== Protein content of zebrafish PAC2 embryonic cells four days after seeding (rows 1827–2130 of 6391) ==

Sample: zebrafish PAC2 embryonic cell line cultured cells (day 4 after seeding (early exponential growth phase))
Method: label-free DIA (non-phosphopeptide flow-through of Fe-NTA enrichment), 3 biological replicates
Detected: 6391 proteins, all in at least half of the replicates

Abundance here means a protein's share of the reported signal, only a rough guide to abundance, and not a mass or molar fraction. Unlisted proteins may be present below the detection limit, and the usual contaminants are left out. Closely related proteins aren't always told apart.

Cytoplasmic polyadenylation element-binding protein 4 (cpeb4): 94 ppm; ATP synthase subunit d, mitochondrial (atp5pd): 93 ppm; Transmembrane emp24 domain trafficking protein 2 (tmed2): 93 ppm; Poly [ADP-ribose] polymerase (parp4): 93 ppm; aldose reductase (akr1b1.2): 93 ppm; ATP-dependent RNA helicase (ddx10): 93 ppm; CCN family member 1 (ccn1): 93 ppm; Terpene cyclase/mutase family member (lss): 93 ppm; Pre-mRNA-processing factor 6 (prpf6): 93 ppm; A0A8M9QHM8: 93 ppm; Methionine aminopeptidase 1 (metap1): 93 ppm; Serpin B6 (serpinb14): 93 ppm; Large ribosomal subunit protein uL22 (rpl17): 93 ppm; Nuclear receptor 2C2-associated protein (nr2c2ap): 93 ppm; NIF3-like protein 1 (nif3l1): 93 ppm; Fragile X mental retardation syndrome-related protein 2 (fxr2): 93 ppm; Histone-lysine N-methyltransferase SETDB1-A (setdb1a): 93 ppm; Acyl-coenzyme A diphosphatase FITM2 (fitm2): 93 ppm; NADH-ubiquinone oxidoreductase chain 2 (mt-nd2): 93 ppm; Methionine synthase (mtr): 93 ppm; Cytoplasmic tRNA 2-thiolation protein 2 (ctu2): 92 ppm; ADP-ribosylhydrolase ARH3 (adprs): 92 ppm; NADH dehydrogenase [ubiquinone] 1 alpha subcomplex assembly factor 3 (ndufaf3): 92 ppm; Serine and arginine-rich-splicing factor 3a (srsf3a): 92 ppm.
Dr1-associated corepressor (drap1): 92 ppm; Regulator of chromosome condensation (rcc1): 92 ppm; A0A8M6Z1G5: 92 ppm; Synaptobrevin homolog YKT6 (ykt6): 92 ppm; A0A8M3B230: 92 ppm; 40S ribosomal protein S24 (rps24): 92 ppm; AP-3 complex subunit mu-1 (ap3m1): 92 ppm; Trafficking protein particle complex subunit 13 (trappc13): 92 ppm; Rho GDP-dissociation inhibitor 1 (arhgdia): 92 ppm; Coiled-coil domain-containing protein 25 (ccdc25): 92 ppm; Dipeptidyl peptidase 9 (dpp9): 92 ppm; Ankyrin repeat domain 40 (ankrd40): 92 ppm; Nucleophosmin (npm1b): 91 ppm; Proteasome activator complex subunit 2 (psme2): 91 ppm; Guanylate-binding protein 1 (gbp1): 91 ppm; WD repeat domain phosphoinositide-interacting protein 2 isoform X1 (wipi2): 91 ppm; Abl interactor 2b isoform X2 (abi2b): 91 ppm; Selenide, water dikinase 1 (sephs1): 91 ppm; Cathepsin La isoform X1 (ctsla): 91 ppm; Exosome complex component RRP40 (exosc3): 91 ppm; Complement component C7 (c7a): 91 ppm; poly(A)-specific ribonuclease (cnot6a): 91 ppm; Cytosolic phospholipase A2 (pla2g4a): 91 ppm; Dolichyl-phosphate beta-glucosyltransferase (alg5): 91 ppm.
2-oxoglutarate dehydrogenase complex component E1 (ogdhb): 91 ppm; Bleomycin hydrolase (blmh): 91 ppm; Platelet-activating factor acetylhydrolase (pla2g7): 91 ppm; Solute carrier family 43 member 1a (slc43a1a): 91 ppm; Serine/arginine repetitive matrix protein 1 (srrm1): 91 ppm; Exportin-T (xpot): 91 ppm; Barrier-to-autointegration factor (banf1): 91 ppm; Methionine aminopeptidase 2 (metap2b): 91 ppm; Purine-rich element-binding protein Ab (purab): 90 ppm; ADP-ribosylation factor-like protein 8B-A (arl8ba): 90 ppm; Proteasome subunit alpha type (psma2a): 90 ppm; Chromatin assembly factor 1 subunit B (chaf1b): 90 ppm; hydroxymethylglutaryl-CoA lyase (hmgcl): 90 ppm; MOB-like protein phocein (mob4): 90 ppm; Amino acid transporter (slc1a4): 90 ppm; Serine/threonine-protein kinase 25 (stk25b): 90 ppm; Programmed cell death protein 6 (pdcd6): 90 ppm; Proteasome activator complex subunit 4B (psme4b): 90 ppm; COP9 signalosome complex subunit 6 (cops6): 90 ppm; THO complex subunit 5 homolog (thoc5): 90 ppm; Zyxin (zyx): 90 ppm; ER membrane protein complex subunit 9 (emc9): 90 ppm; Low density lipoprotein receptor-related protein associated protein 1 (lrpap1): 89 ppm; Dehydrogenase/reductase SDR family member 7B (dhrs7b): 89 ppm.
Leucyl-cystinyl aminopeptidase (lnpep): 89 ppm; 3'(2'),5'-bisphosphate nucleotidase 1 (bpnt1): 89 ppm; GTP:AMP phosphotransferase AK3, mitochondrial (ak3): 89 ppm; Small ribosomal subunit protein uS9m (mrps9): 89 ppm; Translation initiation factor eIF2B subunit epsilon (eif2b5): 89 ppm; A0A8M2B4H6: 89 ppm; Synaptophysin-like 2a (sypl2a): 89 ppm; Afadin (afdna): 89 ppm; Uncharacterized protein LOC550326 precursor (wu:fi12h07): 89 ppm; Interferon-related developmental regulator 2 (ifrd2): 89 ppm; A0A8N7UTJ9: 89 ppm; ATP-dependent clpX-like chaperone, mitochondrial (clpxa): 89 ppm; Vacuolar protein sorting-associated protein 29 (vps29): 89 ppm; Si:ch211-286o17.1 (si:ch211-286o17.1): 89 ppm; Phosphatidylinositol-3-phosphatase SAC1-B (sacm1lb): 88 ppm; RNA-splicing ligase RtcB homolog (rtcb): 88 ppm; Probable RNA-binding protein 19 (rbm19): 88 ppm; A0A8M9P297: 88 ppm; Transmembrane protein 263-B-like (wu:fc17e06): 88 ppm; Myelin expression factor 2 (myef2): 88 ppm; Serine/threonine-protein phosphatase 2A 55 kDa regulatory subunit B (ppp2r2aa): 88 ppm; Ribonuclease (rnaseh2a): 88 ppm; AMP deaminase (ampd2b): 88 ppm; Propionate--CoA ligase (acss2): 88 ppm.
Ubiquitin-conjugating enzyme E2 variant 2 (ube2v2): 88 ppm; Protein PRRC2B isoform X8 (prrc2b): 88 ppm; Tripartite motif-containing protein 16-like (LOC100333325): 88 ppm; Large ribosomal subunit protein uL23m (mrpl23): 88 ppm; Prenylcysteine oxidase 1 (pcyox1): 88 ppm; Dedicator of cytokinesis 1 (dock1): 88 ppm; Exosome complex component RRP41 (exosc4): 88 ppm; DNA excision repair protein ERCC-6-like (ercc6l): 88 ppm; N-alpha-acetyltransferase 35, NatC auxiliary subunit (naa35): 88 ppm; Neuropilin (nrp2b): 88 ppm; Milk fat globule EGF and factor V/VIII domain-containing b (mfge8b): 87 ppm; S-adenosylmethionine synthase (mat1a): 87 ppm; A0A8M9PYU3: 87 ppm; H/ACA ribonucleoprotein complex subunit 2-like protein (nhp2): 87 ppm; A0A8M9QBP3: 87 ppm; Transcriptional regulator protein Pur-beta (purb): 87 ppm; Adenylate kinase isoenzyme 1 (ak1): 87 ppm; U3 small nucleolar RNA-associated protein 15 homolog (utp15): 87 ppm; Uracil phosphoribosyltransferase homolog (uprt): 87 ppm; Ubiquitin-associated protein 2b isoform X1 (ubap2b): 87 ppm; Tetratricopeptide repeat protein 33 (ttc33): 87 ppm; Stathmin (stmn1a): 87 ppm; ATPase family gene 2 protein homolog B (afg2b): 87 ppm; Transcriptional repressor p66-beta (gatad2b): 87 ppm.
Mitochondrial carnitine/acylcarnitine carrier protein (slc25a20): 86 ppm; CDC42 effector protein (Rho GTPase-binding) 3 (cdc42ep3): 86 ppm; AKT1 substrate 1 (proline-rich) (akt1s1): 86 ppm; U3 small nucleolar RNA-interacting protein 2 (rrp9): 86 ppm; Vacuolar protein sorting-associated protein 26B-like (vps26bl): 86 ppm; Chromosomal protein D1 (si:ch211-288g17.3): 86 ppm; NADH dehydrogenase [ubiquinone] iron-sulfur protein 3, mitochondrial (ndufs3): 86 ppm; Signal peptidase complex subunit 2 (spcs2): 86 ppm; glutathione transferase (gstm.1): 86 ppm; Protein disulfide-isomerase A5 (pdia5): 86 ppm; U6 snRNA-associated Sm-like protein LSm3 (lsm3): 86 ppm; Heterogeneous nuclear ribonucleoproteins C1/C2 isoform X2 (Hnrpc): 86 ppm; S-adenosylmethionine synthase (mat2al): 86 ppm; 3'-phosphoadenosine 5'-phosphosulfate synthase 1 (papss1): 86 ppm; Atl2 protein (atl2): 86 ppm; Cysteine and histidine-rich domain-containing protein 1 (chordc1): 85 ppm; Sterol carrier protein 2b (scp2b): 85 ppm; Lysozyme g (lygl1): 85 ppm; Cohesin subunit SA (stag2b): 85 ppm; SNW domain-containing protein 1 (snw1): 85 ppm; FAS-associated factor 2 (faf2): 85 ppm; 2-hydroxyacyl-CoA lyase 2 (ilvbl): 85 ppm; non-specific serine/threonine protein kinase (eif2ak2): 85 ppm; choline-phosphate cytidylyltransferase (pcyt1aa): 85 ppm.
2',5'-phosphodiesterase 12 (pde12): 85 ppm; Large ribosomal subunit protein uL18 (rpl5a): 85 ppm; NEDD8-activating enzyme E1 catalytic subunit (uba3): 85 ppm; Importin-4 (ipo4): 85 ppm; DNA helicase (atrx): 85 ppm; Cytochrome b-245 chaperone 1 homolog (cybc1): 85 ppm; Testis-expressed 264, ER-phagy receptor a (tex264a): 85 ppm; Ras GTPase-activating protein 1 (rasa1a): 85 ppm; Paired mesoderm homeobox protein 1b isoform X1 (prrx1b): 84 ppm; EGF-containing fibulin-like extracellular matrix protein 2 (efemp2a): 84 ppm; Double-stranded RNA-binding protein Staufen homolog 1 (stau1): 84 ppm; Transport and Golgi organization protein 2 homolog isoform X1 (tango2): 84 ppm; Serrate RNA effector molecule homolog (srrt): 84 ppm; Nucleoredoxin (nxn): 84 ppm; Protein ref(2)P (sqstm1): 84 ppm; N-alpha-acetyltransferase 50 (naa50): 84 ppm; receptor protein-tyrosine kinase (epha2a): 84 ppm; Transmembrane protein 68 (tmem68): 84 ppm; Placental syntaxin 4A (stx4): 84 ppm; Carboxymethylenebutenolidase homolog (cmbl): 84 ppm; Protein VAC14 homolog (vac14): 84 ppm; Glucosidase 2 subunit beta (prkcsh): 84 ppm; Cell division control protein 42 homolog (cdc42): 84 ppm; Succinate dehydrogenase [ubiquinone] iron-sulfur subunit, mitochondrial (sdhb): 84 ppm.
Replication factor C subunit 4 (rfc4): 84 ppm; small monomeric GTPase (rab8a): 84 ppm; LIM and SH3 domain protein 1 (lasp1): 84 ppm; Telomere-associated protein RIF1 isoform X2 (rif1): 84 ppm; IST1 homolog (ist1): 84 ppm; Polysaccharide biosynthesis domain-containing 1 (pbdc1): 84 ppm; Stress-activated protein kinase JNK (mapk9): 84 ppm; Proteasome subunit beta (psmb7): 83 ppm; N-acetyltaurine hydrolase (pter): 83 ppm; MICOS complex subunit (apooa): 83 ppm; Cullin 3 (cul3b): 83 ppm; U4/U6 small nuclear ribonucleoprotein Prp3 (prpf3): 83 ppm; THUMP domain-containing protein 3 (thumpd3): 83 ppm; LIM domain containing preferred translocation partner in lipoma (lpp): 83 ppm; Phosducin-like (pdcl): 83 ppm; Lectin, mannose-binding 2 (lman2): 83 ppm; Uncharacterized protein si:dkeyp-121d4.3 isoform X2 (si:dkeyp-121d4.3): 83 ppm; CDK5 regulatory subunit-associated protein 3 (cdk5rap3): 83 ppm; A0A8M6Z1Q3: 83 ppm; Protein phosphatase 1 regulatory subunit 12A (ppp1r12a): 83 ppm; Methylthioribose-1-phosphate isomerase (mri1): 83 ppm; WW domain-containing oxidoreductase (wwox): 82 ppm; RNA-binding protein NOB1 (nob1): 82 ppm; Ribosomal protein S6 kinase (rps6ka3a): 82 ppm.
A0A8M6Z7W7: 82 ppm; Glycogen debranching enzyme (agla): 82 ppm; Clathrin light chain (cltb): 82 ppm; Serine/threonine-protein phosphatase (ppp3ccb): 82 ppm; A0A8N7UQW5: 82 ppm; Ester hydrolase C11orf54 homolog (zgc:85789): 82 ppm; Proteasome assembly chaperone 1 (psmg1): 82 ppm; Si:dkey-228a15.1 (si:dkey-228a15.1): 82 ppm; Electron transfer flavoprotein subunit beta (etfb): 82 ppm; Tetratricopeptide repeat domain 4 (ttc4): 82 ppm; N-alpha-acetyltransferase 25, NatB auxiliary subunit (naa25): 82 ppm; DISP complex protein LRCH3 isoform X2 (lrch3): 82 ppm; Ubiquitin carboxyl-terminal hydrolase 39 (usp39): 82 ppm; Secretory carrier-associated membrane protein (scamp4): 81 ppm; HIT domain-containing protein (LOC557729): 81 ppm; A0A8M6YU02: 81 ppm; Putative lipid scramblase CLPTM1 (clptm1): 81 ppm; Non-homologous end-joining factor 1 (nhej1): 81 ppm; Multivesicular body subunit 12A (mvb12a): 81 ppm; A0A8M2BLZ1: 81 ppm; Equilibrative nucleoside transporter 2 (slc29a2): 81 ppm; Leucine rich repeat containing 8 VRAC subunit Aa (lrrc8aa): 81 ppm; Nucleolar protein 11-like (nol11): 81 ppm; Elongator complex protein 3 (elp3): 81 ppm.
Tropomyosin 3 (tpm3): 81 ppm; A0A8M9QD95: 81 ppm; Condensin complex subunit 2 (ncaph): 81 ppm; Epoxide hydrolase (ephx1): 81 ppm; long-chain-fatty-acid--CoA ligase (acsl4a): 81 ppm; Signal recognition particle subunit SRP68 (srp68): 81 ppm; Polymerase delta-interacting protein 3 isoform X1 (poldip3): 81 ppm; Nuclear cap-binding protein subunit 2 (ncbp2): 80 ppm; Phosphatidylserine synthase 1 (ptdss1): 80 ppm; Tetratricopeptide repeat protein 12 isoform X1 (ttc12): 80 ppm; AMP deaminase (ampd2a): 80 ppm; Uncharacterized protein LOC541358 (zgc:110782): 80 ppm; Trafficking protein particle complex subunit (trappc1): 80 ppm; Dynactin subunit 4 (dctn4): 80 ppm; Cytochrome b5 (cyb5a): 80 ppm; Nuclear receptor-binding protein (nrbp1): 80 ppm; V-type proton ATPase subunit G (atp6v1g1): 80 ppm; A0A8M9PWT9: 80 ppm; Serine/threonine-protein kinase N2 (pkn2): 80 ppm; Splicing factor 3A subunit 1 (sf3a1): 80 ppm; NADH dehydrogenase [ubiquinone] 1 alpha subcomplex subunit 9, mitochondrial (ndufa9a): 80 ppm; Transmembrane emp24 domain-containing protein 10 isoform 2 precursor (tmed10): 80 ppm; S100 calcium-binding protein W (s100w): 80 ppm; NOP9 nucleolar protein (nop9): 80 ppm.
Heat shock 70 kDa protein 4L (hspa4l): 80 ppm; Thymopoietin b (tmpob): 80 ppm; non-specific serine/threonine protein kinase (pak2a): 80 ppm; Hsc70-interacting protein (st13): 80 ppm; Caspase-8 (casp20): 80 ppm; A0A8M9P7C2: 80 ppm; DAB2 interacting protein b isoform X2 (dab2ipb): 80 ppm; Protein argonaute-3 (ago3a): 80 ppm; Protein argonaute-2 (ago2): 80 ppm; SH3 and PX domains 2B (sh3pxd2b): 80 ppm; RAB1A, member RAS oncogene family (rab1ab): 80 ppm; Serine/threonine-protein kinase TAO3 (taok3a): 80 ppm; Histone lysine demethylase PHF8 (phf8): 79 ppm; SUMO-conjugating enzyme UBC9-B (ube2ib): 79 ppm; Large ribosomal subunit protein uL13m (mrpl13): 79 ppm; phosphopyruvate hydratase (eno1b): 79 ppm; Cathepsin Z (ctsz): 79 ppm; Ubiquitin carboxyl-terminal hydrolase 8 (usp8): 79 ppm; Superkiller complex protein 8 (skic8): 79 ppm; Septin (septin15): 79 ppm; Membrane-associated progesterone receptor component 1 (pgrmc1): 79 ppm; Microtubule-associated protein 1Sa (map1sa): 79 ppm; Nuclear pore complex protein Nup85 (nup85): 79 ppm; WD repeat-containing protein 55 (wdr55): 79 ppm.
Histone acetyltransferase type B catalytic subunit (hat1): 79 ppm; Dehydrogenase/reductase SDR family member 6 (bdh2): 79 ppm; V-type proton ATPase subunit D (atp6v1d): 79 ppm; Collagen, type XI, alpha 1a (col11a1a): 79 ppm; NADH-ubiquinone oxidoreductase chain 1 (mt-nd1): 79 ppm; Cullin-associated NEDD8-dissociated protein 2 (cand2): 79 ppm; Zgc:66306 (nup160): 78 ppm; RNA polymerase II-associated factor 1 homolog (paf1): 78 ppm; Prostaglandin reductase 1 (ptgr1.1): 78 ppm; Protein unc-93 homolog B1 (unc93b1): 78 ppm; Inverted formin-2 (inf2): 78 ppm; A0A8M2B821: 78 ppm; Oxysterol-binding protein (osbp): 78 ppm; Toll-interacting protein (tollip): 78 ppm; Pseudouridylate synthase 7 homolog (pus7): 78 ppm; Mediator of RNA polymerase II transcription subunit 13 (med13a): 78 ppm; AFG3-like AAA ATPase 2 (afg3l2): 78 ppm; Small nuclear ribonucleoprotein Sm D1 (snrpd1): 78 ppm; Epsin-2 isoform X3 (epn2): 77 ppm; NEK6-subfamily protein kinase (nek7): 77 ppm; FAD synthase (flad1): 77 ppm; E3 ubiquitin-protein ligase UHRF1 (uhrf1): 77 ppm; SEC24 homolog B, COPII coat complex component (sec24b): 77 ppm; Tissue factor (f3b): 77 ppm.
Pyridoxal (pyridoxine, vitamin B6) phosphatase (pdxp): 77 ppm; 3-oxo-5-alpha-steroid 4-dehydrogenase (srd5a1): 77 ppm; Protein Dr1 (dr1): 77 ppm; Phosducin-like protein 3 (pdcl3): 77 ppm; Exosome complex component 10 (exosc10): 77 ppm; Collapsin response mediator protein 5.1 (dpysl5a): 77 ppm; Myosin phosphatase Rho-interacting protein isoform X2 (mprip): 77 ppm; 3-hydroxyisobutyrate dehydrogenase (hibadha): 77 ppm; A0A8M6Z0J2: 77 ppm; CD248 molecule, endosialin a (cd248a): 77 ppm; Protein phosphatase Slingshot homolog 1 (si:ch211-203d1.3): 77 ppm; Peptidyl-prolyl cis-trans isomerase (ppil1): 77 ppm; A0A8M9P989: 77 ppm; A0A8M9PUD8: 77 ppm; Uncharacterized protein si:ch211-210c8.6 (si:ch211-210c8.6): 77 ppm; Glutathione S-transferase kappa (gstk1): 77 ppm.